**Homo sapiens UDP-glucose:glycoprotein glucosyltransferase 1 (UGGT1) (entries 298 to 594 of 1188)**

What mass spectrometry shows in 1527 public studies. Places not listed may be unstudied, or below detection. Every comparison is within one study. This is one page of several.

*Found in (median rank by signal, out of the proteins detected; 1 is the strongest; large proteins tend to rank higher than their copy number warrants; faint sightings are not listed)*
• THP-1 cells — #530 of 4600 (18 studies, middle half 430 to 690)
• PeTa cells — #480 of 3700 (1 study)
• CD34+ hematopoietic stem/progenitor cells — #660 of 7000 (1 study)
• skin fibroblasts — #500 of 4100 (9 studies, middle half 350 to 670)
• AC16 cells — #640 of 6500 (2 studies, 550 to 720)
• HFE145 cells — #390 of 2400 (1 study)
• mature monocyte-derived dendritic cells (Homo sapiens with human herpesvirus 2) — #490 of 3800 (1 study)
• OCI-AML2 cells — #580 of 5200 (2 studies, 560 to 590)
• NBL-S cells — #500 of 3900 (1 study)
• germinal vesicle oocytes — #620 of 6000 (1 study)
• pelvis bone marrow — #600 of 5500 (1 study)
• RD cells — #710 of 7700 (2 studies, 380 to 1000)
• LX-2 cells — #700 of 7300 (2 studies, 530 to 860)
• circulating osteoprogenitor cells — #440 of 2900 (1 study)
• placental villi — #460 of 3200 (1 study)
• thymus — #450 of 3100 (1 study)
• brainstem organoids — #450 of 3000 (1 study)
• bronchoalveolar lavage fluid — #560 of 4600 (1 study)
• AsPC-1 cells — #520 of 4000 (3 studies, 420 to 940)
• SK-HEP-1 cells — #500 of 3600 (1 study)
• hepatocytes — #490 of 3500 (7 studies, 300 to 1100)
• bone marrow leukemic blasts — #380 of 2200 (1 study)
• LNCaP AI cells — #680 of 6700 (1 study)
• KM12L4a cells — #620 of 5600 (1 study)
• ovarian tumor — #710 of 7300 (3 studies, 330 to 1100)
• hCMEC/D3 cells — #620 of 5500 (2 studies, 410 to 820)
• NT2-D1 cells — #580 of 4800 (1 study)
• induced pluripotent stem cells — #700 of 7000 (20 studies, middle half 540 to 990)
• metastatic pancreatic ductal adenocarcinoma tumor — #700 of 7000 (1 study)
• aortic endothelial cells — #660 of 6100 (2 studies, 290 to 1000)
• QH cells — #500 of 3500 (1 study)
• choroid plexus organoids — #670 of 6300 (1 study)
• SD-1 cells — #640 of 5700 (1 study)
• WaGa cells (Homo sapiens with Merkel cell polyomavirus) — #550 of 4200 (1 study)
• occipital artery — #550 of 4200 (1 study)
• stem cell-derived cardiomyocyte aggregates — #540 of 4000 (1 study)
• SH-SY5Y cells — #720 of 7100 (15 studies, middle half 510 to 930)
• colon goblet cells — #700 of 6800 (1 study)
• epithelium overlying fibroblastic foci — #430 of 2500 (1 study)
• dermal fibroblasts — #630 of 5300 (10 studies, middle half 330 to 840)
• EOL-1 cells — #660 of 5900 (1 study)
• monocytes — #470 of 2900 (4 studies, 310 to 560)
• pluripotent stem cells — #660 of 5600 (1 study)
• N/TERT keratinocytes — #600 of 4700 (1 study)
• NIH:OVCAR-3 cells — #610 of 4900 (1 study)
• U251 cells — #640 of 5400 (3 studies, 580 to 910)
• myoblasts (Homo sapiens with Zika virus) — #500 of 3300 (1 study)
• skin tumor — #710 of 6500 (1 study)
• naive T cells — #640 of 5400 (1 study)
• gingival epithelial cells — #300 of 1100 (1 study)
• meningioma — #350 of 1600 (2 studies, 290 to 420)
• nasal mucosa — #440 of 2400 (2 studies, 270 to 600)
• HUVEC — #690 of 6000 (7 studies, 290 to 1300)
• KG-1 cells — #690 of 6000 (1 study)
• RPE1 cells — #550 of 3800 (4 studies, 440 to 1100)
• U2OS cells — #630 of 5000 (19 studies, middle half 290 to 880)
• pancreatic tumor — #640 of 5100 (4 studies, 310 to 1100)
• blood neutrophils — #530 of 3500 (10 studies, middle half 480 to 850)
• monocyte-derived mature dendritic cells (Homo sapiens with Human alphaherpesvirus 1) — #560 of 3900 (1 study)
• liver endothelial cells — #830 of 8400 (1 study)
• regulatory T cells — #500 of 3100 (1 study)
• U937 cells — #660 of 5400 (6 studies, 420 to 1200)
• monocyte-derived mature dendritic cells — #560 of 3900 (1 study)
• A549 cells (Homo sapiens with Influenza B virus) — #660 of 5300 (1 study)
• coronary artery endothelial cells — #570 of 3900 (4 studies, 180 to 1400)
• glioblastoma stem cells — #500 of 2900 (2 studies, 230 to 760)
• podocytes — #470 of 2700 (2 studies, 440 to 510)
• iPSC-derived neurons — #760 of 6800 (6 studies, 430 to 1100)
• bone marrow — #570 of 3800 (2 studies, 410 to 740)
• metastatic tumor — #420 of 2100 (1 study)
• MCF-7 cells — #610 of 4200 (35 studies, middle half 390 to 1100)
• exocrine pancreas parenchyma — #460 of 2500 (1 study)
• JeKo-1 cells — #700 of 5500 (1 study)
• SKM-1 cells — #730 of 6000 (1 study)
• OE33 cells — #640 of 4600 (2 studies, 580 to 700)
• blood outgrowth endothelial cells — #860 of 8300 (1 study)
• cardiac endothelial cells — #870 of 8400 (1 study)
• U-87 MG cells — #680 of 5200 (4 studies, 460 to 1100)
• CD8+ T cell clones — #500 of 2800 (1 study)
• iPSC-derived myoblasts — #720 of 5700 (1 study)
• A549 cells — #750 of 6200 (29 studies, middle half 590 to 950)
• adipose-derived stem cells — #530 of 3100 (1 study)
• HaCaT cells (Homo sapiens with Human alphaherpesvirus 1) — #720 of 5800 (1 study)
• KG-1a cells — #730 of 6000 (1 study)
• ileum — #570 of 3500 (1 study)
• glioma stem cells — #800 of 7000 (3 studies, 660 to 950)
• bone marrow mesenchymal progenitor cells — #560 of 3500 (1 study)
• cortical neurons — #440 of 2200 (1 study)
• breast — #630 of 4200 (4 studies, 500 to 1100)
• monocyte-derived mature dendritic cells (Homo sapiens with Human alphaherpesvirus 2) — #600 of 3900 (1 study)
• BT40 cells — #660 of 4600 (1 study)
• HEL92.1.7 cells — #740 of 5800 (1 study)
• trophectoderm-like cells — #900 of 8600 (1 study)
• liver — #660 of 4700 (21 studies, middle half 470 to 920)
• induced neurons — #740 of 5900 (5 studies, 130 to 810)
• myotubes — #490 of 2500 (3 studies, 280 to 1100)
• THP-1 macrophages — #690 of 4900 (9 studies, middle half 390 to 810)
• kidney cortex — #670 of 4600 (2 studies, 480 to 850)
• Hs68 cells — #330 of 1200 (1 study)
• IGROV1 cells — #710 of 5200 (1 study)
• SUM159PT cells — #740 of 5600 (6 studies, 240 to 2200)
• CD3+ T cells — #550 of 3100 (1 study)
• dermal microvascular endothelial cells — #810 of 6700 (2 studies, 150 to 1500)
• THP-1 cells (Homo sapiens with Mycobacterium marinum) — #550 of 3100 (1 study)
• skull bone marrow — #660 of 4300 (1 study)
• HCC827 cells — #670 of 4500 (2 studies, 370 to 970)
• limbal epithelial stem cells — #640 of 4100 (1 study)
• HFF-1 cells — #690 of 4700 (4 studies, 310 to 1300)
• HCT116 cells — #740 of 5300 (33 studies, middle half 530 to 1100)
• mature monocyte-derived dendritic cells — #620 of 3800 (1 study)
• SiHa cells — #390 of 1400 (1 study)
• neural stem cell spheroids — #520 of 2600 (1 study)
• cultured adipocytes — #790 of 6000 (1 study)
• ACH-3P cells — #520 of 2600 (1 study)
• JHOC-5 cells — #850 of 6900 (2 studies, 840 to 860)
• NCI-H660 cells — #1000 of 9500 (1 study)
• prostate tumor orthograft (Homo sapiens with Mus musculus) — #560 of 3000 (1 study)
• SW620 cells — #830 of 6500 (5 studies, 710 to 1600)
• cortical plate — #520 of 2600 (1 study)
• PL-21 cells — #780 of 5700 (1 study)
• transplanted colon organoids — #710 of 4700 (1 study)
• esophagus — #600 of 3400 (5 studies, 360 to 1100)
• glioblastoma tumor — #580 of 3100 (1 study)
• A1847 cells — #690 of 4400 (1 study)
• Merkel cell carcinoma xenograft tumor (Homo sapiens with Mus musculus) — #1100 of 11000 (1 study)
• lung endothelial cells — #960 of 8500 (1 study)
• UT-7 cells — #800 of 5900 (1 study)
• KM12 cells — #770 of 5500 (2 studies, 330 to 1200)
• conventional CD4+ T cells — #570 of 3000 (1 study)
• HPAF-II cells — #540 of 2700 (3 studies, 540 to 740)
• BT-474 cells — #800 of 5800 (4 studies, 280 to 1700)
• H441 cells — #920 of 7600 (3 studies, 770 to 1000)
• HMy2.C1R cells — #920 of 7700 (1 study)
• Mast97 cells — #980 of 8700 (1 study)
• EA.hy926 cells — #940 of 7900 (2 studies, 690 to 1200)
• KMS-34 cells — #720 of 4700 (1 study)
• kidney endothelial cells — #970 of 8500 (1 study)
• RCC4 cells — #840 of 6300 (1 study)
• HBEC3-KT cells — #720 of 4600 (1 study)
• brain endothelial cells — #980 of 8500 (1 study)
• A375 cells — #800 of 5800 (15 studies, middle half 710 to 990)
• bronchial epithelial cells (Homo sapiens with Severe acute respiratory syndrome coronavirus 2) — #780 of 5400 (1 study)
• right atrium — #770 of 5200 (2 studies, 760 to 780)
• colorectal cancer organoids — #720 of 4600 (4 studies, 160 to 1000)
• SK-OV-3 cells — #700 of 4400 (4 studies, 450 to 1200)
• T-ALL cells — #740 of 4800 (2 studies, 450 to 1000)
• CD4+ T cells — #930 of 7700 (3 studies, 640 to 1000)
• nasal epithelium ALI culture (Homo sapiens with Severe acute respiratory syndrome coronavirus 2) — #700 of 4300 (1 study)
• pancreatic β-like cell spheroids — #520 of 2400 (1 study)
• SK-N-BE(2) cells (Homo sapiens with Human alphaherpesvirus 3) — #800 of 5600 (1 study)
• cultured breast cell line — #900 of 6900 (1 study)
• bone marrow stromal cells — #570 of 2800 (2 studies, 530 to 610)
• melanoma — #920 of 7300 (3 studies, 610 to 1800)
• BeWo b30 cells — #690 of 4000 (1 study)
• low-grade serous ovarian carcinoma cell lines — #800 of 5500 (1 study)
• premotor cortex — #660 of 3700 (1 study)
• mature monocyte-derived dendritic cells (Homo sapiens with human herpesvirus 1) — #670 of 3800 (1 study)
• liver spheroids — #660 of 3700 (2 studies, 590 to 730)
• red blood cells — #250 of 520 (2 studies, 160 to 330)
• CaOV3 cells — #770 of 5000 (1 study)
• primary hepatocytes — #770 of 4900 (3 studies, 580 to 840)
• lymphoma cell lines — #1000 of 9100 (1 study)
• T47D cells — #720 of 4300 (8 studies, middle half 490 to 1100)
• OCI-AML3 cells — #730 of 4300 (3 studies, 600 to 1300)
• nasal epithelium ALI culture — #720 of 4300 (1 study)
• Caco-2 cells — #740 of 4500 (7 studies, 290 to 1100)
• A2780 cells — #950 of 7300 (3 studies, 860 to 1300)
• bronchial epithelial cells (Homo sapiens with Severe acute respiratory syndrome-related coronavirus) — #820 of 5400 (1 study)
• neural progenitor cells — #900 of 6500 (4 studies, 570 to 1700)
• MelJuSo cells — #800 of 5000 (2 studies, 640 to 960)
• C-28/I2 cells — #690 of 3800 (1 study)
• left atrium — #820 of 5300 (1 study)
• luminal progenitor cells — #860 of 5800 (1 study)
• Patu-T cells — #590 of 2800 (1 study)
• OECM-1 cells — #920 of 6700 (1 study)
• OVSAHO cells — #800 of 5000 (1 study)
• MKN cells — #540 of 2200 (1 study)
• BxPC-3 cells — #660 of 3300 (3 studies, 660 to 1000)
• fibroblastic foci — #590 of 2700 (1 study)
• testicular peritubular cells — #580 of 2600 (2 studies, 340 to 810)
• liver metastasis — #960 of 7000 (1 study)
• PC-3 cells — #870 of 5800 (10 studies, middle half 570 to 1200)
• skin mast cells — #620 of 2900 (1 study)
• MNT-1 cells — #870 of 5800 (2 studies, 340 to 1400)
• RS4;11 cells — #870 of 5800 (1 study)
• OCI-AML5 cells — #880 of 5900 (1 study)
• Capan-2 cells — #560 of 2400 (3 studies, 440 to 860)
• umbilical vein endothelial cells — #740 of 4100 (6 studies, 500 to 1100)
• LNCaP cells — #810 of 5000 (8 studies, middle half 500 to 1100)
• MEG-01 cells — #980 of 7300 (2 studies, 960 to 1000)
• H460 cells — #790 of 4800 (2 studies, 780 to 810)
• pancreatic cancer cells — #910 of 6300 (3 studies, 300 to 1000)
• Ishikawa cells — #840 of 5400 (2 studies, 420 to 1300)
• MD55A3 cells — #1000 of 7700 (1 study)
• cardiac fibroblasts — #650 of 3200 (2 studies, 270 to 1000)
• carotid artery — #540 of 2200 (1 study)
• articular chondrocytes — #990 of 7200 (1 study)
• paraganglioma — #680 of 3500 (1 study)
• adipose tissue mast cells — #630 of 3000 (1 study)
• kidney tubules — #820 of 5000 (1 study)
• leukemic stem/progenitor cells — #1000 of 7800 (1 study)
• neuroepithelial stem cells — #670 of 3200 (1 study)
• iPSC-derived dopaminergic neurons — #1100 of 8800 (1 study)
• HT-1080 cells — #840 of 5000 (5 studies, 280 to 1300)
• DAOY cells — #910 of 5900 (2 studies, 800 to 1000)
• hTERT-BJ-5ta fibroblasts — #570 of 2300 (1 study)
• MAST109 cells — #1100 of 8700 (1 study)
• H9 embryonic stem cells — #800 of 4600 (1 study)
• distal colon — #470 of 1600 (1 study)
• iPSC-derived microglia — #820 of 4800 (4 studies, 130 to 1000)
• SiHa cells (Homo sapiens with Human papillomavirus type 16) — #750 of 3900 (1 study)
• HFF-1 cells (Homo sapiens with Monkeypox virus) — #660 of 3000 (1 study)
• PEO1 cells — #950 of 6300 (1 study)
• Huh7 cells (Homo sapiens with Dengue virus) — #520 of 1800 (1 study)
• iPSC-derived cardiomyocytes — #820 of 4600 (8 studies, middle half 540 to 860)
• HUVEC-CS cells — #940 of 5900 (1 study)
• DU145 cells — #960 of 6200 (2 studies, 830 to 1100)
• hESC-derived organoids — #1000 of 7200 (1 study)
• NUGC cells — #580 of 2200 (1 study)
• SCC61 cells — #710 of 3300 (1 study)
• KCNR cells — #1200 of 8700 (1 study)
• HGEK-16 gingival keratinocytes (Homo sapiens with Aggregatibacter actinomycetemcomitans) — #710 of 3300 (1 study)
• adrenal gland — #980 of 6300 (3 studies, 770 to 980)
• OV231 cells — #1000 of 7200 (1 study)
• KURAMOCHI cells — #880 of 5100 (1 study)
• SK-N-BE(2) cells — #1000 of 6600 (2 studies, 690 to 1300)
• CFPAC-1 cells — #580 of 2200 (2 studies, 550 to 600)
• SW480 cells — #1000 of 6700 (8 studies, middle half 950 to 1200)
• sonicate fluid — #650 of 2700 (1 study)
• glioblastoma — #750 of 3600 (7 studies, 230 to 1100)
• SUIT-2.028 cells — #520 of 1700 (1 study)
• LP-1 cells — #1100 of 8100 (1 study)
• thoracic aorta — #1000 of 6800 (1 study)
• H4 neuroglioma cells — #740 of 3500 (1 study)
• KM12C cells — #1000 of 6800 (1 study)
• Jurkat cells — #1000 of 6200 (17 studies, middle half 740 to 1400)
• OPM-2 cells — #1100 of 8100 (1 study)
• Ramos cells — #860 of 4500 (5 studies, 390 to 1700)
• VCaP cells — #1000 of 6300 (2 studies, 880 to 1100)
• monocyte-derived dendritic cells — #590 of 2100 (1 study)
• 2102Ep cells — #720 of 3200 (1 study)
• UM-UC-3 cells — #830 of 4100 (2 studies, 360 to 1300)
• 786-O cells — #520 of 1600 (1 study)
• chronic lymphocytic leukemia cells — #790 of 3800 (3 studies, 460 to 1100)
• breast cell lines — #630 of 2300 (1 study)
• VL-17A cells — #1000 of 6100 (1 study)
• Panc-1 cells — #950 of 5300 (9 studies, middle half 710 to 1200)
• AMO-1 cells — #810 of 3900 (2 studies, 550 to 1100)
• NCI-H2030 cells — #970 of 5600 (2 studies, 890 to 1100)
• proximal colon — #510 of 1600 (1 study)
• T24 cells — #1000 of 6400 (2 studies, 500 to 1600)
• intrahepatic cholangiocarcinoma cell lines — #670 of 2700 (1 study)
• trophoblast stem cells — #950 of 5200 (2 studies, 410 to 1500)
• QBI-293 cells — #1100 of 7000 (1 study)
• T cells — #810 of 3700 (7 studies, 730 to 1100)
• HT-29 cells — #1100 of 7100 (6 studies, 530 to 1600)
• HCC1937 cells — #850 of 4100 (1 study)
• RPTEC/TERT1 cells — #840 of 4000 (1 study)
• pancreatic ductal adenocarcinoma xenograft (Homo sapiens with Mus musculus) — #700 of 2800 (1 study)
• intermediate monocytes — #850 of 4100 (1 study)
• CD4+ CAR-T cells — #950 of 5100 (1 study)
• CuFi-5 cells — #810 of 3700 (1 study)
• lung — #760 of 3200 (10 studies, middle half 320 to 1100)
• CD8+ CAR-T cells — #1100 of 6400 (1 study)
• PSN1 cells — #1300 of 8900 (1 study)
• Huh-7 Lunet cells — #700 of 2700 (1 study)
• Flp-In T-REx 293 cells — #1200 of 8300 (1 study)
• thyroid gland — #850 of 4000 (3 studies, 420 to 860)
• HaCaT cells — #1000 of 5800 (5 studies, 680 to 1400)
• MCF10A cells — #910 of 4500 (10 studies, middle half 800 to 1100)
• olfactory neuroepithelial cells — #740 of 2900 (1 study)
• umbilical cord blood — #640 of 2200 (1 study)
• breast tumor — #830 of 3700 (8 studies, middle half 560 to 940)
• Burkitt lymphoma tumor — #950 of 4900 (1 study)
• OVCAR-3 cells — #1200 of 7300 (3 studies, 640 to 1300)
• BEAS-2B cells — #980 of 5100 (2 studies, 810 to 1200)
• endothelial colony forming cells — #1300 of 8300 (1 study)
• IMR-32 cells — #770 of 3200 (1 study)
• KGN cells — #880 of 4100 (3 studies, 400 to 1300)
• HGEK-16 gingival keratinocytes (Homo sapiens with Aggregatibacter aphrophilus) — #800 of 3300 (1 study)
• SNU-387 cells — #1100 of 6300 (2 studies, 1000 to 1200)
• endometrial stromal cells — #490 of 1300 (1 study)
• HK-2 cells — #940 of 4600 (2 studies, 750 to 1100)
• blood — #810 of 3400 (1 study)
• cytotrophoblast progenitor cells — #750 of 2900 (1 study)
• MDA-MB-231 cells — #930 of 4500 (37 studies, middle half 640 to 1300)
• AC16 cells (Homo sapiens with Severe acute respiratory syndrome coronavirus 2) — #920 of 4400 (1 study)
• colon — #920 of 4300 (9 studies, middle half 560 to 930)
• synovial fibroblasts — #900 of 4100 (2 studies, 350 to 1500)
• differentiated neurons — #800 of 3200 (1 study)
• epidermal keratinocytes — #770 of 2900 (3 studies, 390 to 1900)
• HEK293 Flp-In cells — #1300 of 8400 (1 study)
• skin organoid epidermis — #1200 of 7100 (1 study)
• keratinocytes — #910 of 4100 (6 studies, 430 to 1100)
• white matter — #1000 of 5200 (2 studies, 770 to 1300)
• HK-2 cells (Homo sapiens with Severe acute respiratory syndrome coronavirus 2) — #940 of 4300 (1 study)
• NCI-H23 cells — #1100 of 6100 (2 studies, 610 to 1600)